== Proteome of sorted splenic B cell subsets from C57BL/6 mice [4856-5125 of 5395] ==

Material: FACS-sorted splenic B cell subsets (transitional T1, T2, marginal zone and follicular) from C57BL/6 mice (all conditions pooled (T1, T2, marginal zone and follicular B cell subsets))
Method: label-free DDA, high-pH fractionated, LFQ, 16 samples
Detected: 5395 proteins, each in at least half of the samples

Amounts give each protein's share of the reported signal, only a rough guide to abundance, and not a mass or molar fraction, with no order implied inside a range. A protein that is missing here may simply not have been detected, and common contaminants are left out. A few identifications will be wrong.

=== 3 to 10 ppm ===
Aagab Alpha- and gamma-adaptin-binding protein p34 [Q8R2R3]
Adat1 tRNA-specific adenosine deaminase 1 [Q9JHI2]
Akt1s1 Proline-rich AKT1 substrate 1 [Q9D1F4]
Alg12 Dol-P-Man:Man(7)GlcNAc(2)-PP-Dol alpha-1,6-mannosyltransferase [Q8VDB2]
Ammecr1l AMMECR1-like protein [Q8JZZ6]
Ap3m2 AP-3 complex subunit mu-2 [Q8R2R9]
Arid3b AT-rich interactive domain-containing protein 3B [Q9Z1N7]
Arnt Aryl hydrocarbon receptor nuclear translocator [P53762]
Arrdc1 Arrestin domain-containing protein 1 [Q99KN1]
Ascc2 Activating signal cointegrator 1 complex subunit 2 [Q91WR3]
Atp9b Probable phospholipid-transporting ATPase IIB [P98195]
Atxn2 Ataxin-2 [O70305]
Bag4 BAG family molecular chaperone regulator 4 [Q8CI61]
Bckdhb 2-oxoisovalerate dehydrogenase subunit beta, mitochondrial [Q6P3A8]
Bltp2 Bridge-like lipid transfer protein family member 2 [Q5SYL3]
Brf1 Transcription factor IIIB 90 kDa subunit [Q8CFK2]
Bst1 ADP-ribosyl cyclase/cyclic ADP-ribose hydrolase 2 [Q64277]
C1galt1c1 C1GALT1-specific chaperone 1 [Q9JMG2]
Camkk2 Calcium/calmodulin-dependent protein kinase kinase 2 [Q8C078]
Cand2 Cullin-associated NEDD8-dissociated protein 2 [Q6ZQ73]
Casp9 Caspase-9 [Q8C3Q9]
Cbfa2t3 Protein CBFA2T3 [O54972]
Cbx4 E3 SUMO-protein ligase CBX4 [O55187]
Cdc26 Anaphase-promoting complex subunit CDC26 [Q99JP4]
Cenpu Centromere protein U [Q8C4M7]
Clu Clusterin [Q06890]
Coa6 Cytochrome c oxidase assembly factor 6 homolog [Q8BGD8]
Creg1 Protein CREG1 [O88668]
Crtc1 CREB-regulated transcription coactivator 1 [Q68ED7]
Csrp2 Cysteine and glycine-rich protein 2 [P97314]
Cst3 Cystatin-C [P21460]
Ctdnep1 CTD nuclear envelope phosphatase 1 [Q3TP92]
Ddx19b RNA helicase [Q8R3C7]
Dhps Deoxyhypusine synthase [Q3TXU5]
Dhx33 ATP-dependent RNA helicase DHX33 [Q80VY9]
Dnaaf5 Dynein axonemal assembly factor 5 [B9EJR8]
Dnajb12 DnaJ homolog subfamily B member 12 [Q9QYI4]
Dnajc19 Mitochondrial import inner membrane translocase subunit TIM14 [Q9CQV7]
Dnph1 5-hydroxymethyl-dUMP N-hydrolase [Q80VJ3]
Dpy19l1 Protein C-mannosyl-transferase DPY19L1 [A6X919]
Dtd2 D-aminoacyl-tRNA deacylase 2 [Q8BHA3]
Dusp12 Dual specificity protein phosphatase 12 [Q9D0T2]
Eef2k Eukaryotic elongation factor 2 kinase [O08796]
Ei24 Etoposide-induced protein 2.4 [Q61070]
Elmod2 ELMO domain-containing protein 2 [Q8BGF6]
Entpd1 Ectonucleoside triphosphate diphosphohydrolase 1 [P55772]
Eri1 3'-5' exoribonuclease 1 [Q7TMF2]
Faah Fatty-acid amide hydrolase 1 [O08914]
Fah Fumarylacetoacetase [P35505]
Fam118b Protein FAM118B [Q8C569]
Fbxo6 F-box only protein 6 [Q9QZN4]
Fcho2 F-BAR domain only protein 2 [Q3UQN2]
Fgg Fibrinogen gamma chain [Q8VCM7]
Galnt12 Polypeptide N-acetylgalactosaminyltransferase 12 [Q8BGT9]
Gba1 Lysosomal acid glucosylceramidase [P17439]
Gimap6 GTPase IMAP family member 6 [Q8K349]
Gps2 G protein pathway suppressor 2 [Q921N8]
Gse1 Genetic suppressor element 1 [Q3U3C9]
Gxylt1 Glucoside xylosyltransferase 1 [Q3UHH8]
H2-T23 H-2 class I histocompatibility antigen, D-37 alpha chain [P06339]
Hdac5 Histone deacetylase 5 [Q9Z2V6]
Herpud1 Homocysteine-responsive endoplasmic reticulum-resident ubiquitin-like domain member 1 protein [Q9JJK5]
Hgsnat Heparan-alpha-glucosaminide N-acetyltransferase [Q3UDW8]
Hirip3 HIRA-interacting protein 3 [Q8BLH7]
Il21r Interleukin-21 receptor [Q9JHX3]
Il2rg Cytokine receptor common subunit gamma [P34902]
Irak1 Interleukin-1 receptor-associated kinase 1 [Q62406]
Irak2 Interleukin-1 receptor-associated kinase-like 2 [Q8CFA1]
Itfg1 T-cell immunomodulatory protein [Q99KW9]
Jmjd7 Bifunctional peptidase and (3S)-lysyl hydroxylase Jmjd7 [P0C872]
Jund Transcription factor JunD [P15066]
Kansl2 KAT8 regulatory NSL complex subunit 2 [Q8BQR4]
Kcmf1 E3 ubiquitin-protein ligase KCMF1 [Q80UY2]
Leng9 Leukocyte receptor cluster member 9 [Q8BTN6]
Map2k7 Dual specificity mitogen-activated protein kinase kinase 7 [Q8CE90]
Map7d1 MAP7 domain-containing protein 1 [A2AJI0]
Mgat2 Alpha-1,6-mannosyl-glycoprotein 2-beta-N-acetylglucosaminyltransferase [Q921V5]
Mindy1 Ubiquitin carboxyl-terminal hydrolase MINDY-1 [Q76LS9]
Mkrn2 E3 ubiquitin-protein ligase makorin-2 [Q9ERV1]
Mlxip MLX-interacting protein [Q2VPU4]
Mrps14 Small ribosomal subunit protein uS14m [Q9CR88]
Mrs2 Magnesium transporter MRS2 homolog, mitochondrial [Q5NCE8]
Msl3 MSL complex subunit 3 [Q9WVG9]
Mtg1 Mitochondrial ribosome-associated GTPase 1 [Q8R2R6]
Mtres1 Mitochondrial transcription rescue factor 1 [Q9CQF4]
Myo1f Unconventional myosin-If [P70248]
Nadsyn1 Glutamine-dependent NAD(+) synthetase [Q711T7]
Nbeal2 Neurobeachin-like protein 2 [Q6ZQA0]
Nckipsd NCK-interacting protein with SH3 domain [Q9ESJ4]
Nde1 Nuclear distribution protein nudE homolog 1 [Q9CZA6]
Ndufa3 NADH dehydrogenase [ubiquinone] 1 alpha subcomplex subunit 3 [Q9CQ91]
Nkap NF-kappa-B-activating protein [Q9D0F4]
Nlrx1 NLR family member X1 [Q3TL44]
Nopchap1 NOP protein chaperone 1 [Q9CX66]
Nrbf2 Nuclear receptor-binding factor 2 [Q8VCQ3]
Nsun4 5-cytosine rRNA methyltransferase NSUN4 [Q9CZ57]
Nufip2 FMR1-interacting protein NUFIP2 [Q5F2E7]
Otud6b Deubiquitinase OTUD6B [Q8K2H2]
Papolg Poly(A) polymerase gamma [Q6PCL9]
Pcmtd1 Protein-L-isoaspartate O-methyltransferase domain-containing protein 1 [P59913]
Pdlim7 PDZ and LIM domain protein 7 [Q3TJD7]
Pgs1 CDP-diacylglycerol--glycerol-3-phosphate 3-phosphatidyltransferase, mitochondrial [Q8BHF7]
Pik3c2a Phosphatidylinositol 4-phosphate 3-kinase C2 domain-containing subunit alpha [Q61194]
Plaat3 Phospholipase A and acyltransferase 3 [Q8R3U1]
Pms2 Mismatch repair endonuclease PMS2 [P54279]
Poc1b POC1 centriolar protein homolog B [Q8BHD1]
Ppm1e Protein phosphatase 1E [Q80TL0]
Ppm1m Protein phosphatase 1M [Q8BU27]
Ppp2r2d Serine/threonine-protein phosphatase 2A 55 kDa regulatory subunit B delta isoform [Q925E7]
Ppt1 Palmitoyl-protein thioesterase 1 [O88531]
Prmt6 Protein arginine N-methyltransferase 6 [Q6NZB1]
Psen2 Presenilin-2 [Q61144]
Ptp4a3 Protein tyrosine phosphatase type IVA 3 [Q9D658]
Ptpn12 Tyrosine-protein phosphatase non-receptor type 12 [P35831]
Ptpre Receptor-type tyrosine-protein phosphatase epsilon [P49446]
Q9CYI0 Protein Njmu-R1
Rab33b Ras-related protein Rab-33B [O35963]
Rabgap1l Rab GTPase-activating protein 1-like [A6H6A9]
Raf1 RAF proto-oncogene serine/threonine-protein kinase [Q99N57]
Rcn1 Reticulocalbin-1 [Q05186]
Rere Arginine-glutamic acid dipeptide repeats protein [Q80TZ9]
Rnf14 E3 ubiquitin-protein ligase RNF14 [Q9JI90]
Rpusd3 Mitochondrial mRNA pseudouridine synthase Rpusd3 [Q14AI6]
Rsl24d1 Probable ribosome biogenesis protein RLP24 [Q99L28]
Rufy2 RUN and FYVE domain-containing protein 2 [Q8R4C2]
Rwdd4 RWD domain-containing protein 4 [Q9CPR1]
Sdf4 45 kDa calcium-binding protein [Q61112]
Secisbp2 Selenocysteine insertion sequence-binding protein 2 [Q3U1C4]
Serpinb6 Serpin B6 [Q60854]
Sinhcaf SIN3-HDAC complex-associated factor [Q8C8M1]
Sirt5 NAD-dependent protein deacylase sirtuin-5, mitochondrial [Q8K2C6]
Slc25a15 Mitochondrial ornithine transporter 1 [Q9WVD5]
Slc9a1 Sodium/hydrogen exchanger 1 [Q61165]
Snx18 Sorting nexin-18 [Q91ZR2]
Snx29 Sorting nexin-29 [Q9D3S3]
Spart Spartin [Q8R1X6]
Sppl2a Signal peptide peptidase-like 2A [Q9JJF9]
St14 Suppressor of tumorigenicity 14 protein homolog [P56677]
Stard3nl STARD3 N-terminal-like protein [Q9DCI3]
Stxbp5 Syntaxin-binding protein 5 [Q8K400]
Tbc1d20 TBC1 domain family member 20 [Q9D9I4]
Tcp11l2 T-complex protein 11-like protein 2 [Q8K1H7]
Tec Tyrosine-protein kinase Tec [P24604]
Tex264 Testis-expressed protein 264 homolog [E9Q137]
Tlk1 Serine/threonine-protein kinase tousled-like 1 [Q8C0V0]
Tmem222 Transmembrane protein 222 [Q8BVA2]
Tns3 Tensin-3 [Q5SSZ5]
Trim27 Zinc finger protein RFP [Q62158]
Trim32 E3 ubiquitin-protein ligase TRIM32 [Q8CH72]
Tspan14 Tetraspanin-14 [Q8QZY6]
Ttc27 Tetratricopeptide repeat protein 27 [Q8CD92]
Tubgcp6 Gamma-tubulin complex component 6 [G5E8P0]
Ube3b Ubiquitin-protein ligase E3B [Q9ES34]
Ubn2 Ubinuclein-2 [Q80WC1]
Ubr3 E3 ubiquitin-protein ligase UBR3 [Q5U430]
Ugcg Ceramide glucosyltransferase [O88693]
Uri1 Unconventional prefoldin RPB5 interactor [Q3TLD5]
Usb1 U6 snRNA phosphodiesterase 1 [Q91W78]
Vcf1 VCP nuclear cofactor family member 1 [A2A6P4]
Vps37a Vacuolar protein sorting-associated protein 37A [Q8CHS8]
Wdfy2 WD repeat and FYVE domain-containing protein 2 [Q8BUB4]
Wdr41 WD repeat-containing protein 41 [Q3UDP0]
Xaf1 XIAP-associated factor 1 [Q5NBU8]
Zbtb33 Transcriptional regulator Kaiso [Q8BN78]
Zc3h12a Endoribonuclease ZC3H12A [Q5D1E7]
Zc3h12d Probable ribonuclease ZC3H12D [Q8BIY3]
Zfp36l1 mRNA decay activator protein ZFP36L1 [P23950]
Znf511 Zinc finger protein 511 [Q6P0X2]

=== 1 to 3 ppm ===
Abhd17a Alpha/beta hydrolase domain-containing protein 17A [Q99JW1]
Amfr E3 ubiquitin-protein ligase AMFR [Q9R049]
Anks1a Ankyrin repeat and SAM domain-containing protein 1A [P59672]
Arg1 Arginase-1 [Q61176]
Arl6ip4 ADP-ribosylation factor-like protein 6-interacting protein 4 [Q9JM93]
Ascc1 Activating signal cointegrator 1 complex subunit 1 [Q9D8Z1]
Atf2 Cyclic AMP-dependent transcription factor ATF-2 [P16951]
Atg12 Ubiquitin-like protein ATG12 [Q9CQY1]
B3galt6 Beta-1,3-galactosyltransferase 6 [Q91Z92]
B3GNT2 N-acetyllactosaminide beta-1,3-N-acetylglucosaminyltransferase 2 [Q9Z222]
Birc2 Baculoviral IAP repeat-containing protein 2 [Q62210]
Bloc1s3 Biogenesis of lysosome-related organelles complex 1 subunit 3 [Q5U5M8]
Cacul1 CDK2-associated and cullin domain-containing protein 1 [Q8R0X2]
Cln5 Bis(monoacylglycero)phosphate synthase CLN5 [Q3UMW8]
Clpb Mitochondrial disaggregase [Q60649]
Cuedc2 CUE domain-containing protein 2 [Q9CXX9]
Daglb Diacylglycerol lipase-beta [Q91WC9]
Dpagt1 UDP-N-acetylglucosamine--dolichyl-phosphate N-acetylglucosaminephosphotransferase [P42867]
Eif2ak3 Eukaryotic translation initiation factor 2-alpha kinase 3 [Q9Z2B5]
Elk4 ETS domain-containing protein Elk-4 [P41158]
Epc2 Enhancer of polycomb homolog 2 [Q8C0I4]
F8a1 40-kDa huntingtin-associated protein [Q00558]
Fcgrt IgG receptor FcRn large subunit p51 [Q61559]
Foxn3 Forkhead box protein N3 [Q499D0]
Gdap2 Ganglioside-induced differentiation-associated protein 2 [Q9DBL2]
Gde1 Glycerophosphodiester phosphodiesterase 1 [Q9JL56]
Gon4l GON-4-like protein [Q9DB00]
Haus2 HAUS augmin-like complex subunit 2 [Q9CQS9]
Haus7 HAUS augmin-like complex subunit 7 [Q8BKT8]
Hmces Abasic site processing protein HMCES [Q8R1M0]
Inf2 Inverted formin-2 [Q0GNC1]
Ino80b INO80 complex subunit B [Q99PT3]
Iqcb1 IQ calmodulin-binding motif-containing protein 1 [Q8BP00]
Jarid2 Protein Jumonji [Q62315]
Kif4 Chromosome-associated kinesin KIF4 [P33174]
Ltb Lymphotoxin-beta [P41155]
Macir Macrophage immunometabolism regulator [Q8VEB3]
Manba Beta-mannosidase [Q8K2I4]
Map3k2 Mitogen-activated protein kinase kinase kinase 2 [Q61083]
Mapk7 Mitogen-activated protein kinase 7 [Q9WVS8]
Mapkapk3 MAP kinase-activated protein kinase 3 [Q3UMW7]
Mctp2 Multiple C2 and transmembrane domain-containing protein 2 [Q5RJH2]
Med22 Mediator of RNA polymerase II transcription subunit 22 [Q62276]
Med30 Mediator of RNA polymerase II transcription subunit 30 [Q9CQI9]
Mocs1 Molybdenum cofactor biosynthesis protein 1 [Q5RKZ7]
Mtmr2 Phosphatidylinositol-3,5-bisphosphate 3-phosphatase MTMR2 [Q9Z2D1]
Nabp2 SOSS complex subunit B1 [Q8R2Y9]
Nfx1 Transcriptional repressor NF-X1 [B1AY10]
Nme4 Nucleoside diphosphate kinase, mitochondrial [Q9WV84]
Noa1 Nitric oxide-associated protein 1 [Q9JJG9]
Ntaq1 Protein N-terminal glutamine amidohydrolase [Q80WB5]
Nubpl Iron-sulfur cluster transfer protein NUBPL [Q9CWD8]
Phospho2 Pyridoxal phosphate phosphatase PHOSPHO2 [Q9D9M5]
Pibf1 Progesterone immunomodulatory binding factor 1 [E9Q6K3]
Pinx1 PIN2/TERF1-interacting telomerase inhibitor 1 [Q9CZX5]
Pitpnc1 Cytoplasmic phosphatidylinositol transfer protein 1 [Q8K4R4]
Pnpla8 Calcium-independent phospholipase A2-gamma [Q8K1N1]
Pphln1 Periphilin-1 [Q8K2H1]
Ptpmt1 Phosphatidylglycerophosphatase and protein-tyrosine phosphatase 1 [Q66GT5]
Ptpn9 Tyrosine-protein phosphatase non-receptor type 9 [O35239]
Pttg1ip Pituitary tumor-transforming gene 1 protein-interacting protein [Q8R143]
Q9CRW3 UPF0538 protein C2orf76 homolog
Rasgrp3 RAS, guanyl releasing protein 3 [Q6NZH9]
Rb1cc1 RB1-inducible coiled-coil protein 1 [Q9ESK9]
Rbmx2 RNA-binding motif protein, X-linked 2 [Q8R0F5]
Resf1 Retroelement silencing factor 1 [Q5DTW7]
Rnaseh1 Ribonuclease H1 [O70338]
Rnf214 RING finger protein 214 [Q8BFU3]
Rnf216 E3 ubiquitin-protein ligase RNF216 [P58283]
Scimp SLP adapter and CSK-interacting membrane protein [Q3UU41]
Sergef Secretion-regulating guanine nucleotide exchange factor [Q80YD6]
Serhl Serine hydrolase-like protein [Q9EPB5]
Sh3pxd2a SH3 and PX domain-containing protein 2A [O89032]
Shprh E3 ubiquitin-protein ligase SHPRH [Q7TPQ3]
Slamf7 SLAM family member 7 [Q8BHK6]
Slc33a1 Acetyl-coenzyme A transporter 1 [Q99J27]
Slc35b1 Solute carrier family 35 member B1 [P97858]
Slc38a10 Solute carrier family 38 member 10 [Q5I012]
Slc66a3 Solute carrier family 66 member 3 [Q8C6U2]
Slc7a5 Large neutral amino acids transporter small subunit 1 [Q9Z127]
Srgap2 SLIT-ROBO Rho GTPase-activating protein 2 [Q91Z67]
Stk11 Serine/threonine-protein kinase STK11 [Q9WTK7]
Stom Stomatin [P54116]
Tefm Transcription elongation factor, mitochondrial [Q5SSK3]
Tespa1 Protein TESPA1 [Q3U132]
Tmem245 Transmembrane protein 245 [B1AZA5]
Topbp1 DNA topoisomerase 2-binding protein 1 [Q6ZQF0]
Traf3ip2 E3 ubiquitin ligase TRAF3IP2 [Q8N7N6]
Trub1 Pseudouridylate synthase TRUB1 [Q8C0D0]
Tsen2 tRNA-splicing endonuclease subunit Sen2 [Q6P7W5]
Ubl3 Ubiquitin-like protein 3 [Q9Z2M6]
Ugdh UDP-glucose 6-dehydrogenase [O70475]
Usp36 Ubiquitin carboxyl-terminal hydrolase 36 [B1AQJ2]
Vmp1 Vacuole membrane protein 1 [Q99KU0]
Xpa DNA repair protein complementing XP-A cells homolog [Q64267]
Zfyve1 Zinc finger FYVE domain-containing protein 1 [Q810J8]
Znf281 Zinc finger protein 281 [Q99LI5]
Znf385a Zinc finger protein 385A [Q8VD12]
Znf48 Zinc finger protein 48 [Q3US17]
Znf652 Zinc finger protein 652 [Q5DU09]
Znf687 Zinc finger protein 687 [Q9D2D7]
Znf746 Zinc finger protein 746 [Q3U133]